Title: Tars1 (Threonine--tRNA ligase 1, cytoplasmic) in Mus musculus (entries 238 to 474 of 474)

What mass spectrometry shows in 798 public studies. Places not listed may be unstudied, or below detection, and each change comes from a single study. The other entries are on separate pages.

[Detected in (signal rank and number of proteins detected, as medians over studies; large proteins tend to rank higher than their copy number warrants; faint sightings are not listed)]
  cerebral cortex	#1300 of 4500 (15 studies, middle half 780 to 1600)
  kidney glomerulus	#1800 of 8800 (1 study)
  astrocytes	#1600 of 6800 (2 studies, 1100 to 2100)
  inhibitory forebrain neurons	#1200 of 3800 (1 study)
  peritoneal macrophages	#1600 of 6800 (1 study)
  kidney	#1400 of 5500 (22 studies, middle half 1200 to 1700)
  colon absorptive progenitor cells	#790 of 1600 (1 study)
  colon enterocytes	#760 of 1500 (1 study)
  small intestine epithelium	#1300 of 4200 (2 studies, 1100 to 1500)
  cornea	#660 of 1100 (1 study)
  soleus muscle	#1400 of 4800 (5 studies, 910 to 1800)
  visceral adipose tissue	#1600 of 6300 (2 studies, 1500 to 1700)
  full-grown oocytes	#1100 of 3200 (2 studies, 1000 to 1200)
  cortex	#1300 of 4200 (3 studies, 1300 to 2000)
  colon crypt stem cells	#800 of 1600 (1 study)
  2-cell embryo	#950 of 2200 (1 study)
  hippocampus	#1300 of 4300 (40 studies, middle half 1100 to 1600)
  4-cell embryo	#920 of 2000 (3 studies, 690 to 1000)
  brainstem	#1200 of 3300 (1 study)
  glomerulus	#1300 of 4200 (5 studies, 930 to 2800)
  pancreatic epithelial cells	#1500 of 5400 (1 study)
  adipose tissue	#1600 of 6500 (1 study)
  splenic CD4+ T cells	#840 of 1700 (1 study)
  bone marrow	#1400 of 4400 (4 studies, 850 to 1500)
  glomerular endothelial cells	#1300 of 4000 (1 study)
  skeletal muscle	#1200 of 3500 (14 studies, middle half 840 to 1300)
  skeletal muscle fibers	#880 of 1800 (1 study)
  macrophages	#1500 of 5500 (2 studies, 1300 to 1700)
  fetal liver HSPCs	#1300 of 3800 (1 study)
  aorta	#1300 of 4000 (4 studies, 580 to 1500)
  bone marrow-derived macrophages	#1200 of 3600 (13 studies, middle half 600 to 1400)
  striatum	#1600 of 5700 (7 studies, 600 to 2300)
  GT1-7 cells	#1300 of 3700 (1 study)
  trachea	#750 of 1300 (1 study)
  dentate gyrus granule cell layer	#1300 of 3700 (1 study)
  Hoxb8-derived neutrophils	#1300 of 3900 (1 study)
  brown adipose tissue	#1500 of 4600 (9 studies, middle half 1300 to 1700)
  synovial fluid	#950 of 2000 (1 study)
  colon epithelium (Mus musculus with Citrobacter rodentium)	#1700 of 6300 (1 study)
  gonadal white adipocytes	#1900 of 7600 (1 study)
  cerebellum	#1500 of 4500 (10 studies, middle half 1300 to 1700)
  aortic root	#1100 of 2400 (1 study)
  1-cell embryo	#1100 of 2500 (1 study)
  granulosa cells	#1200 of 3200 (1 study)
  gastrocnemius muscle	#1300 of 3400 (5 studies, 870 to 1600)
  muscle-tendon junction	#1300 of 3400 (1 study)
  hypothalamus	#1700 of 6200 (6 studies, 1200 to 2400)
  spinal cord	#1300 of 3400 (4 studies, 1300 to 1800)
  mesangial cells	#1300 of 3500 (1 study)
  blood plasma	#1100 of 2400 (1 study)
  marginal zone B cells	#1600 of 4900 (1 study)
  splenic marginal zone B cells	#1600 of 4900 (1 study)
  primary neurons	#2200 of 9200 (1 study)
  cerebrospinal fluid	#1200 of 2800 (1 study)
  left ventricle	#1600 of 4800 (5 studies, 1300 to 2200)
  right ventricle	#1700 of 4900 (3 studies, 1300 to 2300)
  tibialis anterior muscle	#1200 of 2400 (2 studies, 1100 to 1300)
  splenic red pulp macrophages	#2000 of 6400 (1 study)
  heart	#1600 of 4200 (26 studies, middle half 1200 to 2100)
  EpH4 cells	#1100 of 1800 (1 study)
  bone marrow-derived dendritic cells	#1300 of 2900 (2 studies, 1300 to 1400)
  oocytes and preimplantation embryos	#1300 of 2600 (1 study)
  bone marrow-derived macrophages (Mus musculus with Mycobacterium avium)	#1200 of 2100 (1 study)
  frontal cortex	#1900 of 5400 (2 studies, 1600 to 2200)
  circle of Willis	#1600 of 4000 (1 study)
  mixed forebrain culture	#1500 of 3300 (1 study)
  bone marrow-derived dendritic cells (Mus musculus with Murine coronavirus)	#1300 of 2600 (1 study)
  gastric epithelial cells	#1700 of 4400 (1 study)
  abscess interface (Mus musculus with Staphylococcus aureus)	#1200 of 2200 (1 study)
  brain endothelial cells	#1800 of 4300 (5 studies, 1600 to 2000)
  sperm	#1800 of 4600 (2 studies, 1300 to 2300)
  monocytic MDSCs	#1200 of 1900 (1 study)
  superior mesenteric artery	#1400 of 2400 (1 study)
  heart infarct border zone	#1500 of 2900 (1 study)
  intestinal crypts	#1800 of 4100 (1 study)
  hippocampal slice culture	#1200 of 1800 (1 study)
  calvaria	#2000 of 4600 (1 study)
  dentate gyrus	#1900 of 3800 (2 studies, 1800 to 1900)
  ventral tegmental area	#1700 of 3200 (1 study)
  tendon	#1700 of 3000 (2 studies, 1100 to 2300)
  kidney tubules	#2800 of 6100 (2 studies, 2600 to 3100)
  forearm bone	#3000 of 6400 (1 study)
  femur	#3000 of 6200 (1 study)
  pelvis	#3000 of 6100 (1 study)
  cortical GFP-negative cells	#2800 of 4700 (1 study)
  mammary xenograft tumor (Homo sapiens with Mus musculus)	#4200 of 8100 (1 study)

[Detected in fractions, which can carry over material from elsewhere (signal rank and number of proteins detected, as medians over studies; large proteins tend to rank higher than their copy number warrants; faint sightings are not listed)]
  small intestine, extracellular vesicles	#36 of 900 (1 study)
  MH-S cells, extracellular vesicles	#120 of 4300 (1 study)
  embryonic fibroblasts, chromatin gradient fraction 3	#60 of 990 (1 study)
  embryonic fibroblasts, cytoplasm	#93 of 2000 (1 study)
  primary myoblasts, cytoplasm	#140 of 3800 (1 study)
  SCLC cells, extracellular vesicles	#110 of 2300 (1 study)
  liver, post-nuclear supernatant	#160 of 3800 (1 study)
  embryonic fibroblasts, chromatin gradient fraction 4	#130 of 1900 (1 study)
  Renca cells, extracellular vesicles	#97 of 840 (1 study)
  liver, extracellular vesicles	#130 of 1400 (1 study)
  liver, cytoplasm	#330 of 6600 (1 study)
  embryonic stem cells, cytosol	#280 of 3300 (1 study)
  embryonic fibroblasts, chromatin gradient fraction 5	#120 of 570 (1 study)
  C2C12 cells, cytoplasm	#440 of 6900 (1 study)
  blood plasma, extracellular vesicles	#200 of 1500 (1 study)
  dermal microvascular endothelial cells, extracellular vesicles	#300 of 3300 (1 study)
  skeletal muscle, cytosol	#200 of 1500 (1 study)
  pancreatic cancer cells, culture medium	#290 of 2800 (1 study)
  cancer-associated fibroblasts, culture medium	#370 of 3400 (1 study)
  bone marrow c-Kit+ cells, culture medium	#200 of 1000 (1 study)
  tail tendon, soluble fraction	#350 of 2600 (1 study)
  stem cells, chromatin	#450 of 4300 (1 study)
  bone marrow neutrophils, neutrophil extracellular traps (Mus musculus with SFTS virus)	#460 of 4200 (1 study)
  pancreatic cancer cell lines, culture medium	#180 of 650 (1 study)
  hepatic stellate cells, cytosol	#400 of 3100 (1 study)
  retina outer nuclear layer, outer nuclear layer	#400 of 3200 (1 study)
  small intestinal epithelial cells, cytosol	#510 of 4900 (1 study)
  embryonic fibroblasts, chromatin gradient fraction 2	#320 of 1900 (1 study)
  hepatocytes, culture medium	#280 of 1400 (1 study)
  9091 pancreatic cancer cells, culture medium	#400 of 2700 (1 study)
  retina photoreceptor segments, photoreceptor segments	#430 of 3000 (1 study)
  MC38 cells, culture medium	#330 of 1800 (1 study)
  pancreas, soluble fraction	#500 of 4000 (1 study)
  bone marrow, cytoplasm	#680 of 7300 (1 study)
  Tm1 cells, culture medium	#240 of 940 (1 study)
  4T1 cells, extracellular vesicles	#270 of 1100 (1 study)
  lung, extracellular vesicles	#490 of 3600 (1 study)
  mesothelial cells, cytosol	#530 of 4200 (1 study)
  bone marrow-derived macrophages, culture medium	#290 of 1200 (1 study)
  embryonic fibroblasts, membranes	#530 of 3700 (1 study)
  primary hepatocytes, culture medium	#470 of 2900 (1 study)
  cytotoxic T cells, culture medium	#290 of 1000 (1 study)
  MC3T3-E1 cells, matrix vesicles	#380 of 1600 (1 study)
  gastrocnemius muscle, soluble fraction	#610 of 4300 (1 study)
  C2C12 myotubes, culture medium	#350 of 1200 (1 study)
  8661 pancreatic cancer cells, culture medium	#520 of 2600 (1 study)
  iKras PDAC cells, OOPS organic phase	#560 of 2600 (1 study)
  iKras PDAC cells, RNA-bound proteins (OOPS interface)	#560 of 2600 (1 study)
  hippocampus, cytosol	#1000 of 7800 (1 study)
  neocortex, 80S ribosomes	#550 of 2200 (1 study)
  bone marrow neutrophils, neutrophil extracellular traps	#830 of 4600 (1 study)
  cerebral cortex, cytosol	#1100 of 8200 (1 study)
  heart left ventricle, soluble fraction	#760 of 3800 (1 study)
  cerebral cortex, synaptoneurosomes	#1200 of 8600 (1 study)
  E0771 LM2 cells, plasma membrane	#740 of 3300 (1 study)
  T-cell blasts, T-cell immunological synaptosomes	#740 of 3300 (1 study)
  liver, membranes	#790 of 3500 (1 study)
  brain endothelial cells, culture medium	#600 of 2000 (1 study)
  embryonic stem cells, nuclear extract	#770 of 2700 (1 study)
  astrocytes, culture medium	#890 of 3400 (1 study)
  T-cell blasts, exosomes	#860 of 3100 (1 study)
  brown adipose tissue, mitochondria	#1000 of 4300 (1 study)
  gonadal white adipocytes, culture medium	#1400 of 6900 (1 study)
  embryonic stem cells, nucleus	#1200 of 5400 (2 studies, 460 to 2000)
  cerebral cortex, synaptosomes	#1300 of 6400 (2 studies, 860 to 1800)
  cortical neuron soma, soma	#1300 of 5800 (1 study)
  hippocampus, synaptosomes	#1400 of 6400 (2 studies, 840 to 1900)
  brain, synaptoneurosomes	#1200 of 4300 (1 study)
  retina, membranes	#1200 of 4200 (1 study)
  cortical neuron neurites, neurites	#1300 of 4500 (1 study)
  brain, membranes	#1300 of 4600 (1 study)
  liver, nuclear extract	#1600 of 6500 (1 study)
  brain microvessels, microvascular fragments	#2100 of 9100 (1 study)
  bone marrow, membranes	#2100 of 8500 (1 study)

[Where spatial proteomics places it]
  cytosol	RAW264.7 cells
  cytoplasm	liver

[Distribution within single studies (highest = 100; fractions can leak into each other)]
  liver 100, brain 22, kidney 20
  thymus 100, spleen 43, lung 2
  BV-2 cells 100, cultured microglia 34, microglia 22
  liver 100, brain 32, kidney 28
  liver 100, large intestine 75, small intestine 73, stomach 68, down to kidney 32
  dorsal spinal cord 100, dorsal root ganglion 70, paw skin 58, sciatic nerve 25
  fractions of neural stem cells: cytosol 100, whole 49, nucleus 19
  fractions of 4T1 cells: 2800 g pellet 100, large extracellular vesicles 94, small extracellular vesicles 69, blebbisomes 66, down to motile vesicles 29

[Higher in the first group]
  high-fat diet vs regular chow diet, 6 months, in aorta of Ldlr-deficient mice: 1.8-fold (n=4)
  LPS + IL-4 stimulation vs naive, in primary B cells from mouse lymph nodes, activated in culture: 1.9-fold (n=3)
  TLR9 ligand added vs none, in wild-type B cells stimulated with anti-IgM and anti-CD40, in splenic CD23+ B cells from mice, purified and stimulated in vitro: 1.4-fold (n=4)
  TLR9 ligand added vs none, in Rock1 knockout B cells stimulated with anti-IgM and anti-CD40, in splenic CD23+ B cells from mice, purified and stimulated in vitro: 1.5-fold (n=4)
  anti-IgM + anti-CD40 (40 h) vs naive, in B cells purified from lymph nodes of adult C57BL/6 mice: 1.5-fold (n=3)
  anti-IgM + anti-CD40 + IL-4 (40 h) vs naive, in B cells purified from lymph nodes of adult C57BL/6 mice: 1.7-fold (n=3)
  blastocyst vs full-grown oocyte, in blastocysts from C57BL/6J female x PWK/PhJ male mice, cultured in vitro from 8-cell embryos vs full-grown oocytes of C57BL/6J female mice: 2-fold (n=2)
  24 h anti-CD3/CD28 activation vs resting, wild type, in naive CD4 T cells sorted from lymph nodes of mice: 2-fold (n=3)
  CD3/CD28 stimulation for 48 h vs not stimulated, Foxk1 knockout, in CD8+ T cells from wild-type mice: 1.6-fold (n=4)
  epithelial Dhps deletion vs floxed control, both infected with Citrobacter rodentium, in isolated colonic epithelial cells of mice: 4.5-fold (n=3)
  day 3 vs day 0 of reprogramming, wild-type, in mouse embryonic fibroblasts and early iPSC colonies during reprogramming with Yamanaka factors: 1.9-fold (n=3)
  day 3 vs day 0 of reprogramming, CYLD-deficient, in mouse embryonic fibroblasts and early iPSC colonies during reprogramming with Yamanaka factors: 1.7-fold (n=3)
  Elp3 knockout vs control, both DMSO, in mouse EPP2 pancreatic cancer cells with doxycycline-induced Cas9: 1.7-fold (n=5)
  Ctu1 knockout vs control, both with 50 nM rapamycin, in mouse EPP2 pancreatic cancer cells with doxycycline-induced Cas9: 1.9-fold (n=5)
  Elp3 knockout vs control, both with 50 nM rapamycin, in mouse EPP2 pancreatic cancer cells with doxycycline-induced Cas9: 1.6-fold (n=5)
  Bud23 knockout (Mck-Cre) vs Cre-negative littermate control, in hearts of 26-day-old Bud23 fl/fl mice: 1.5-fold (n=3)
  heterozygous Chchd10 mutant knock-in vs wild type, in heart tissue of mice: 1.7-fold (n=4)
  cardiac-specific Cox10 knockout vs wild type, in heart of young mice: 1.6-fold (n=5)
  Rbm20 R636Q knock-in vs wild type, in NP-40 soluble fraction of left ventricles of 14-17 week old mice: 1.3-fold (n=6)
  unilateral ureteral obstruction vs sham operation, in kidney of adult mice: 3.8-fold (n=5)
  ethanol vs untreated, in wild-type cells, in mouse kidney medullary (KM) cells: 1.9-fold (n=3)
  ethanol vs untreated, in Bbs4 knockout cells, in mouse kidney medullary (KM) cells: 1.7-fold (n=3)
  Slc33a1 knockout with empty vector vs Slc33a1 cDNA add-back, in Slc33a1 knockout KPK mouse lung cancer cells: 1.4-fold (n=3)
  4 weeks vs 1 week of age, in liver of C57BL/6J mice: 2-fold (n=10)
  IFN-γ activation vs resting, in phagosomes isolated from RAW264.7 mouse macrophages: 2.2-fold (n=3)
  activated (CD11a-positive) vs control (CD11a-negative) CD4+ T cells, in P2rx7 knockout mice, in flow-sorted splenic CD4+ T cells from Plasmodium chabaudi-infected mice at day 6 of infection: 1.6-fold (n=3)
  corneal abrasion (18 h) vs basal, in Pax6+/+ mice, in tears of adult female mice: 1.6-fold (n=5)

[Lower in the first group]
  mTOR inhibitor (5 days) vs normal E4.5, in single pre-implantation mouse embryos: 1.8-fold (n=4)
  Lamp2a knockout vs wild type, in cortex and hippocampus of mouse brain: 2-fold (n=3)
  Igf2 GGCT motif deletion vs wild type, in C2C12 mouse myoblast cell lysates: 1.5-fold
  DSS colitis day 80 vs healthy, in decellularized extracellular matrix of colon from mice: 1.7-fold (n=5)
  wild-type C. rodentium-attached cells (6 dpi) vs uninfected, in EpCAM+ colonic epithelial cells sorted from distal colon of C57BL/6 mice: 1.8-fold (n=3)
  CRM12 C. rodentium-attached cells (6 dpi) vs uninfected, in EpCAM+ colonic epithelial cells sorted from distal colon of C57BL/6 mice: 1.8-fold (n=3)
  CYLD-deficient vs wild-type, day 3 of reprogramming, in mouse embryonic fibroblasts and early iPSC colonies during reprogramming with Yamanaka factors: 1.9-fold (n=3)
  CYLD-deficient vs wild-type, day 4 of reprogramming, in mouse embryonic fibroblasts and early iPSC colonies during reprogramming with Yamanaka factors: 2.4-fold (n=3)
  mTOR inhibitor (48 h) vs untreated, in mouse E14 embryonic stem cells: 1.5-fold (n=3)
  120 h vs 0 h, in mouse embryonic stem cell-derived gastruloids: 1.5-fold (n=3)
  day 4 neutrophils vs day 0 progenitors, control cells, in neutrophils differentiated from mouse Hoxb8 cells for 4 days vs mouse Hoxb8 cell-derived progenitors, before differentiation: 1.5-fold (n=3)
  liver-specific Lonp1 knockout vs wild type, in liver of mice: 1.7-fold (n=3)
  long-acting glucagon analogue vs vehicle, chow diet, in liver of mice: 1.6-fold (n=4)
  day 21 vs day 7 of osteogenic differentiation, in matrix vesicles isolated from extracellular matrix of MC3T3-E1 mouse osteoblast cultures: 1.3-fold (n=3)
  tirapazamine-resistant subline (kept in 5 µM tirapazamine) vs parental line, in mouse MH22a hepatoma cells: 1.4-fold (n=3)
  postnatal day 5 vs day 2, in oocytes isolated from mouse ovaries: 1.7-fold (n=6)

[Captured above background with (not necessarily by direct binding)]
  Advillin-Cre TurboID vs Cre-negative control, both given biotin water, in streptavidin pull-downs from L3-L5 dorsal root ganglia of adult mice fed biotin water: 7.6-fold (n=8)
  APEX2-CCNF biotinylation with biotin-phenol vs without biotin-phenol, in streptavidin pull-downs from mouse N2a cells stably expressing myc-APEX2-CCNF: 2.1-fold (n=3)
  Biotin-pd7SK pull-down vs scrambled Biotin-scr control, in streptavidin pull-downs with biotinylated RNA oligonucleotides from lysate of mouse NSC-34 cells: 42-fold (n=3)
  B2 SINE 5' fragment RNA pull-down vs biotin-only pull-down, in sciatic nerve axoplasm of mice, pulled down with biotinylated RNA: 3.3-fold (n=3)
  B2 SINE 3' fragment RNA pull-down vs biotin-only pull-down, in sciatic nerve axoplasm of mice, pulled down with biotinylated RNA: 3.1-fold (n=3)

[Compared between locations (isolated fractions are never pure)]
  MoVes vs small EVs, in extracellular vesicles from mouse 4T1 breast cancer cells: 2.2-fold lower (n=3)
  MoVes vs large EVs, in extracellular vesicles from mouse 4T1 breast cancer cells: 3.7-fold lower (n=3)
  brain capillary fraction vs whole brain lysate, in Mus musculus: 2.5-fold lower (n=4)
  isolated brain endothelial cells vs full brain tissue, in Mus musculus: 1.5-fold lower (n=4)
  dentate gyrus granule cells vs CA pyramidal cells, in Mus musculus: 1.5-fold lower (n=2)
  kidney vs liver, ZT4, in Mus musculus nuclear extract: 5.9-fold lower (n=3)
  kidney vs liver, ZT7, in Mus musculus nuclear extract: 4-fold lower (n=3)
  lobule layer 8 vs lobule layer 1, in hepatocytes sorted by CD73 and E-cadherin from mouse liver: 2.1-fold higher (n=5)
  liver vs brain, in Mus musculus: 4.6-fold higher (n=2)
  liver vs brain, in Mus musculus: 3.1-fold higher (n=2)
  lung vs liver, ZT7, in Mus musculus nuclear extract: 1.6-fold lower (n=3)
  lung vs liver, ZT10, in Mus musculus nuclear extract: 3-fold lower (n=3)
  nucleus vs whole cell input, in mouse neural stem cells: 2.6-fold lower (n=4)
  nucleus vs cytosol, in mouse neural stem cells: 5.3-fold lower (n=4)
  epithelial cell-enriched fraction vs whole jejunum tissue, in Mus musculus: 2.3-fold lower (n=9)
  TIS vs parental cell lysate, in Mus musculus T-cell blasts: 1.7-fold lower (n=3)
  tendon vs central muscle, in soleus muscle of mice, dissected into parts: 2.3-fold lower (n=4)
  tendon vs muscle-tendon junction, in soleus muscle of mice, dissected into parts: 2.3-fold lower (n=4)
  thymus vs spleen, in Mus musculus: 2-fold higher (n=3)